**Proteins in detergent-solubilised membrane extracts of the thermoalkaliphile Caldalkalibacillus thermarum TA2.A1 (rows 1–297 of 892)**

Caldalkalibacillus thermarum TA2.A1 is a thermophilic, alkaliphilic bacterium that lives at about pH 9.5 and 65 °C and can grow from pH 7.5 to pH 11, which makes it a model for how cells cope with alkaline surroundings. Cells were grown in rich medium at 65 °C. Membranes were separated from the rest of the cell and solubilised with either SDS or the zwitterionic detergent FOS-choline-12 at different temperatures, then digested with trypsin. These preparations are meant to recover membrane proteins such as respiratory complexes and transporters, which are hard to detect in whole-cell lysates.

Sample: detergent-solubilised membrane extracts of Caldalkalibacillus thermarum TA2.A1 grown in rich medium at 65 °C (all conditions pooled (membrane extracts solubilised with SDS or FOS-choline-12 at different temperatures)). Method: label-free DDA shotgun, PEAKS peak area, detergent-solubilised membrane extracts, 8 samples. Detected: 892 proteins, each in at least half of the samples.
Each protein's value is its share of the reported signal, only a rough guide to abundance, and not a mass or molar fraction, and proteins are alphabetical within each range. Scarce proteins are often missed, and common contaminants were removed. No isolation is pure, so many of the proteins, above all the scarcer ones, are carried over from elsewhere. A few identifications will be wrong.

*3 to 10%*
Gene or accession	Protein name
QZT33378.1	flotillin-like protein FloA

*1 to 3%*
Gene or accession	Protein name
QZT32481.1	dioxygenase
QZT33105.1	cell division protein FtsZ
QZT33192.1	FAD-dependent oxidoreductase
QZT33193.1	electron transfer flavoprotein subunit alpha/FixB family protein
QZT33194.1	electron transfer flavoprotein subunit beta/FixA family protein
QZT33257.1	YugN-like family protein
QZT33805.1	ABC transporter substrate-binding protein
QZT33835.1	precorrin-8X methylmutase
QZT34162.1	NADH-quinone oxidoreductase subunit C
QZT34166.1	F0F1 ATP synthase subunit beta
QZT34367.1	ATP-dependent zinc metalloprotease FtsH
QZT34389.1	protein arginine kinase
QZT34390.1	ATP-dependent protease ATP-binding subunit ClpC
QZT34418.1	elongation factor Tu
QZT34423.1	50S ribosomal protein L2
QZT34590.1	chaperonin GroEL
QZT35524.1	precorrin-6A reductase

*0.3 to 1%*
Gene or accession	Protein name
QZT32617.1	Glu/Leu/Phe/Val dehydrogenase
QZT32673.1	thiamine pyrophosphate-dependent dehydrogenase E1 component subunit alpha
QZT32733.1	zinc metallopeptidase
QZT32814.1	3-oxoacyl-[acyl-carrier-protein] reductase
QZT32921.1	GerMN domain-containing protein
QZT32949.1	cytochrome c oxidase subunit II
QZT32969.1	ribonuclease J
QZT32982.1	translation initiation factor IF-2
QZT33032.1	succinate--CoA ligase subunit alpha
QZT33106.1	cell division protein FtsA
QZT33142.1	cytochrome c biogenesis protein CcsA
QZT33143.1	cytochrome c biogenesis protein ResB
QZT33191.1	4Fe-4S dicluster domain-containing protein
QZT33243.1	Cys-tRNA(Pro) deacylase
QZT33245.1	DoxX family protein
QZT33258.1	SDR family oxidoreductase
QZT33296.1	sn-glycerol-3-phosphate ABC transporter ATP-binding protein UgpC
QZT33336.1	ribonuclease J
QZT33344.1	2-oxo acid dehydrogenase subunit E2
QZT33595.1	succinate dehydrogenase flavoprotein subunit
QZT33611.1	helix-turn-helix transcriptional regulator
QZT33635.1	NAD(P)/FAD-dependent oxidoreductase
QZT33685.1	IS200/IS605 family transposase
QZT33760.1	Fe-S cluster assembly ATPase SufC
QZT33793.1	electron transfer flavoprotein subunit beta/FixA family protein
QZT33807.1	L-glutamate gamma-semialdehyde dehydrogenase
QZT33828.1	nicotinate-nucleotide--dimethylbenzimidazole phosphoribosyltransferase
QZT33830.1	cobyrinate a c-diamide synthase
QZT33831.1	precorrin-4 C(11)-methyltransferase
QZT33832.1	precorrin-2 C(20)-methyltransferase
QZT33837.1	precorrin-3B C(17)-methyltransferase
QZT33842.1	catalase/peroxidase HPI
QZT33915.1	SCO family protein
QZT33937.1	ribosome-associated translation inhibitor RaiA
QZT34161.1	NADH-quinone oxidoreductase subunit D
QZT34168.1	F0F1 ATP synthase subunit alpha
QZT34182.1	methyl-accepting chemotaxis protein
QZT34202.1	4Fe-4S dicluster domain-containing protein
QZT34250.1	trypsin-like peptidase domain-containing protein
QZT34311.1	D-alanyl-D-alanine carboxypeptidase
QZT34313.1	pyridoxal 5'-phosphate synthase lyase subunit PdxS
QZT34347.1	ribose-phosphate diphosphokinase
QZT34398.1	serine O-acetyltransferase
QZT34424.1	30S ribosomal protein S19
QZT34426.1	30S ribosomal protein S3
QZT34432.1	50S ribosomal protein L5
QZT34435.1	50S ribosomal protein L6
QZT34447.1	30S ribosomal protein S11
QZT34454.1	30S ribosomal protein S9
QZT34645.1	ferritin-like domain-containing protein
QZT34684.1	iron-sulfur cluster-binding protein
QZT34685.1	(Fe-S)-binding protein
QZT34687.1	TIGR01777 family oxidoreductase
QZT34770.1	NADP-dependent isocitrate dehydrogenase
QZT34859.1	glutathione ABC transporter substrate-binding protein
QZT34863.1	dipeptide ABC transporter ATP-binding protein
QZT34889.1	2-oxoglutarate dehydrogenase complex dihydrolipoyllysine-residue succinyltransferase
QZT34989.1	phosphate/phosphite/phosphonate ABC transporter substrate-binding protein
QZT35063.1	30S ribosomal protein S4
QZT35121.1	enoyl-ACP reductase FabI
QZT35194.1	DUF4352 domain-containing protein
QZT35457.1	bifunctional hydroxymethylpyrimidine kinase/phosphomethylpyrimidine kinase

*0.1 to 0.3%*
Id	Protein
QZT32534.1	PepSY domain-containing protein
QZT32538.1	penicillin-binding protein 1A
QZT32613.1	SDR family oxidoreductase
QZT32659.1	1-deoxy-D-xylulose-5-phosphate synthase
QZT32706.1	HU family DNA-binding protein
QZT32715.1	chorismate synthase
QZT32826.1	50S ribosomal protein L19
QZT32890.1	catalase/peroxidase HPI
QZT32953.1	2-oxoacid:ferredoxin oxidoreductase subunit beta
QZT32954.1	2-oxoacid:acceptor oxidoreductase subunit alpha
QZT32960.1	DUF4115 domain-containing protein
QZT32971.1	aspartate-semialdehyde dehydrogenase
QZT32996.1	30S ribosomal protein S2
QZT33026.1	GTP-sensing pleiotropic transcriptional regulator CodY
QZT33081.1	peroxiredoxin
QZT33112.1	undecaprenyldiphospho-muramoylpentapeptide beta-N-acetylglucosaminyltransferase
QZT33141.1	response regulator transcription factor
QZT33152.1	riboflavin synthase
QZT33205.1	TIGR04053 family radical SAM/SPASM domain-containing protein
QZT33206.1	DUF2249 domain-containing protein
QZT33208.1	pyruvate synthase
QZT33320.1	aldehyde ferredoxin oxidoreductase family protein
QZT33343.1	dihydrolipoyl dehydrogenase
QZT33345.1	alpha-ketoacid dehydrogenase subunit beta
QZT33346.1	pyruvate dehydrogenase (acetyl-transferring) E1 component subunit alpha
QZT33369.1	
QZT33377.1	hypothetical protein HUR95_14140
QZT33385.1	formate dehydrogenase accessory sulfurtransferase FdhD
QZT33398.1	molecular chaperone DnaJ
QZT33399.1	molecular chaperone DnaK
QZT33508.1	septum site-determining protein MinD
QZT33512.1	rod shape-determining protein
QZT33520.1	type IV pilus twitching motility protein PilT
QZT33521.1	Flp pilus assembly complex ATPase component TadA
QZT33542.1	trigger factor
QZT33594.1	succinate dehydrogenase iron-sulfur subunit
QZT33612.1	substrate-binding domain-containing protein
QZT33625.1	endonuclease MutS2
QZT33744.1	metal ABC transporter ATP-binding protein
QZT33763.1	methionine ABC transporter ATP-binding protein
QZT33785.1	sugar ABC transporter substrate-binding protein
QZT33808.1	proline dehydrogenase
QZT33824.1	ABC transporter substrate-binding protein
QZT33829.1	cobyric acid synthase
QZT33833.1	bifunctional cobalt-precorrin-7 (C(5))-methyltransferase/cobalt-precorrin-6B (C(15))-methyltransferase
QZT33836.1	sirohydrochlorin chelatase
QZT33885.1	phosphoglycerate kinase
QZT33886.1	ArsJ-associated glyceraldehyde-3-phosphate dehydrogenase
QZT33914.1	hypothetical protein HUR95_00235
QZT34084.1	SEC-C domain-containing protein
QZT34095.1	extracellular solute-binding protein
QZT34127.1	TRAP transporter substrate-binding protein
QZT34145.1	rod shape-determining protein
QZT34163.1	NADH-quinone oxidoreductase subunit B
QZT34165.1	F0F1 ATP synthase subunit epsilon
QZT34167.1	F0F1 ATP synthase subunit gamma
QZT34169.1	F0F1 ATP synthase subunit delta
QZT34170.1	F0F1 ATP synthase subunit B
QZT34194.1	class II fructose-1 6-bisphosphate aldolase
QZT34248.1	alanine dehydrogenase
QZT34348.1	50S ribosomal protein L25/general stress protein Ctc
QZT34356.1	HU family DNA-binding protein
QZT34388.1	UvrB/UvrC motif-containing protein
QZT34410.1	50S ribosomal protein L10
QZT34411.1	50S ribosomal protein L7/L12
QZT34416.1	30S ribosomal protein S12
QZT34417.1	30S ribosomal protein S7
QZT34419.1	30S ribosomal protein S10
QZT34420.1	50S ribosomal protein L3
QZT34421.1	50S ribosomal protein L4
QZT34427.1	50S ribosomal protein L16
QZT34430.1	50S ribosomal protein L14
QZT34431.1	50S ribosomal protein L24
QZT34434.1	30S ribosomal protein S8
QZT34436.1	50S ribosomal protein L18
QZT34437.1	30S ribosomal protein S5
QZT34439.1	50S ribosomal protein L15
QZT34440.1	preprotein translocase subunit SecY
QZT34445.1	50S ribosomal protein L36
QZT34453.1	50S ribosomal protein L13
QZT34456.1	P-loop NTPase
QZT34589.1	co-chaperone GroES
QZT34612.1	adenylosuccinate lyase
QZT34616.1	phosphoribosylformylglycinamidine synthase subunit PurL
QZT34656.1	DUF1002 domain-containing protein
QZT34683.1	lactate utilization protein C
QZT34741.1	type I-B CRISPR-associated protein Cas7/Cst2/DevR
QZT34860.1	ABC transporter permease
QZT34862.1	ABC transporter ATP-binding protein
QZT34888.1	2-oxoglutarate dehydrogenase E1 component
QZT34898.1	aconitate hydratase AcnA
QZT34924.1	glycine/betaine ABC transporter
QZT34955.1	glyceraldehyde-3-phosphate dehydrogenase
QZT34978.1	50S ribosomal protein L35
QZT35002.1	phosphoenolpyruvate carboxykinase (ATP)
QZT35056.1	YtxH domain-containing protein
QZT35218.1	preprotein translocase subunit SecA
QZT35248.1	fructose-6-phosphate aldolase
QZT35312.1	type I-B CRISPR-associated protein Cas7/Csh2
QZT35340.1	acetyl-CoA carboxylase carboxyl transferase subunit alpha
QZT35341.1	6-phosphofructokinase
QZT35419.1	ribonuclease Y
QZT35420.1	recombinase RecA
QZT35436.1	HAMP domain-containing protein
QZT35443.1	Crp/Fnr family transcriptional regulator
QZT35462.1	phosphate/phosphite/phosphonate ABC transporter substrate-binding protein
QZT35523.1	cobalamin biosynthesis protein
QZT35525.1	protoporphyrinogen oxidase

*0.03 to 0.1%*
Gene or accession	Protein
QZT32539.1	selenocysteine-specific translation elongation factor
QZT32585.1	ABC transporter substrate-binding protein
QZT32621.1	flagellar brake domain-containing protein
QZT32674.1	2-oxo acid dehydrogenase subunit E2
QZT32696.1	aminomethyl-transferring glycine dehydrogenase subunit GcvPB
QZT32699.1	vitamin B12-dependent ribonucleotide reductase
QZT32724.1	3-phosphoshikimate 1-carboxyvinyltransferase
QZT32730.1	cytochrome b6
QZT32750.1	pyridoxal phosphate-dependent aminotransferase
QZT32753.1	endonuclease III
QZT32794.1	DUF370 domain-containing protein
QZT32811.1	phosphate acyltransferase PlsX
QZT32819.1	signal recognition particle-docking protein FtsY
QZT32822.1	30S ribosomal protein S16
QZT32894.1	thiol reductant ABC exporter subunit CydD
QZT32895.1	thiol reductant ABC exporter subunit CydC
QZT32931.1	UPF0182 family protein
QZT32943.1	tRNA (N6-isopentenyl adenosine(37)-C2)-methylthiotransferase MiaB
QZT32948.1	cytochrome c oxidase subunit I
QZT32955.1	stage V sporulation protein SpoVS
QZT32974.1	insulinase family protein
QZT32976.1	polyribonucleotide nucleotidyltransferase
QZT32977.1	30S ribosomal protein S15
QZT33033.1	ADP-forming succinate--CoA ligase subunit beta
QZT33091.1	TAXI family TRAP transporter solute-binding subunit
QZT33094.1	isoleucine--tRNA ligase
QZT33207.1	2-oxoacid:acceptor oxidoreductase family protein
QZT33263.1	pyruvate carboxylase
QZT33267.1	hypothetical protein HUR95_13355
QZT33316.1	molybdopterin biosynthesis protein
QZT33335.1	superoxide dismutase
QZT33356.1	4-hydroxy-3-methylbut-2-enyl diphosphate reductase
QZT33379.1	nodulation protein NfeD
QZT33382.1	histidine triad nucleotide-binding protein
QZT33452.1	b(o/a)3-type cytochrome-c oxidase subunit 1
QZT33470.1	AAA family ATPase
QZT33481.1	protein translocase subunit SecD
QZT33499.1	
QZT33501.1	50S ribosomal protein L27
QZT33503.1	50S ribosomal protein L21
QZT33531.1	glutamate-1-semialdehyde 2 1-aminomutase
QZT33533.1	uroporphyrinogen-III synthase
QZT33538.1	endopeptidase La
QZT33688.1	cytoplasmic protein
QZT33741.1	lipoyl synthase
QZT33756.1	Fe-S cluster assembly protein SufB
QZT33758.1	cysteine desulfurase
QZT33759.1	Fe-S cluster assembly protein SufD
QZT33812.1	tryptophanase
QZT33818.1	adenosylmethionine--8-amino-7-oxononanoate transaminase
QZT33839.1	acyl-CoA dehydrogenase family protein
QZT33841.1	3-hydroxyacyl-CoA dehydrogenase
QZT33867.1	FAD-dependent oxidoreductase
QZT33911.1	permease-like cell division protein FtsX
QZT33912.1	cell division ATP-binding protein FtsE
QZT34029.1	methionine adenosyltransferase
QZT34050.1	phosphocholine cytidylyltransferase family protein
QZT34052.1	ABC transporter ATP-binding protein
QZT34079.1	carbohydrate kinase
QZT34155.1	NADH-quinone oxidoreductase subunit M
QZT34159.1	NADH-quinone oxidoreductase subunit NuoI
QZT34178.1	uracil phosphoribosyltransferase
QZT34188.1	50S ribosomal protein L31
QZT34191.1	transcription termination factor Rho
QZT34197.1	cobalamin-dependent protein
QZT34257.1	inositol-3-phosphate synthase
QZT34258.1	NTP transferase domain-containing protein
QZT34259.1	adenylosuccinate synthase
QZT34266.1	30S ribosomal protein S6
QZT34283.1	redox-regulated ATPase YchF
QZT34288.1	nucleoid occlusion protein
QZT34290.1	tRNA uridine-5-carboxymethylaminomethyl(34) synthesis enzyme MnmG
QZT34352.1	peptidylprolyl isomerase
QZT34408.1	50S ribosomal protein L11
QZT34409.1	50S ribosomal protein L1
QZT34413.1	DNA-directed RNA polymerase subunit beta
QZT34425.1	50S ribosomal protein L22
QZT34428.1	50S ribosomal protein L29
QZT34446.1	30S ribosomal protein S13
QZT34449.1	50S ribosomal protein L17
QZT34491.1	arginase
QZT34586.1	cyclic pyranopterin monophosphate synthase MoaC
QZT34643.1	aliphatic sulfonate ABC transporter substrate-binding protein
QZT34651.1	CamS family sex pheromone protein
QZT34654.1	Asp-tRNA(Asn)/Glu-tRNA(Gln) amidotransferase subunit GatB
QZT34669.1	fumarate hydratase
QZT34769.1	amidohydrolase
QZT34784.1	Na/Pi cotransporter family protein
QZT34813.1	TAXI family TRAP transporter solute-binding subunit
QZT34817.1	thiol peroxidase
QZT34861.1	ABC transporter permease
QZT34941.1	acetyl-CoA carboxylase carboxyltransferase subunit beta
QZT34947.1	NADP-dependent isocitrate dehydrogenase
QZT34948.1	malate dehydrogenase
QZT34958.1	transcriptional regulator NrdR
QZT34990.1	phosphonate ABC transporter ATP-binding protein
QZT35055.1	DUF948 domain-containing protein
QZT35059.1	catabolite control protein A
QZT35091.1	cysteine desulfurase
QZT35097.1	signal peptide peptidase SppA
QZT35147.1	TrkA family potassium uptake protein
QZT35155.1	zinc metallopeptidase
QZT35176.1	glutathione peroxidase
QZT35185.1	CRISPR-associated endoribonuclease Cas6
QZT35343.1	hypothetical protein HUR95_06915
QZT35346.1	translation initiation factor IF-3
QZT35387.1	methylmalonyl-CoA carboxyltransferase
QZT35416.1	type I glutamate--ammonia ligase
QZT35459.1	thiazole synthase

Near the top are the raft-like scaffold flotillin FloA, the membrane protease FtsH, electron transfer flavoprotein subunits, the ATP synthase beta subunit, NADH-quinone oxidoreductase subunits C and D, the succinate dehydrogenase flavoprotein, and the cytochrome c maturation proteins ResB and CcsA. Abundant cytoplasmic proteins such as GroEL, elongation factor Tu and ribosomal proteins also rank high, as is usual for crude membrane preparations. Several cobalamin (precorrin) biosynthesis enzymes are unexpectedly prominent, and the list pools extracts made with two detergents that each recover a partly different set of proteins.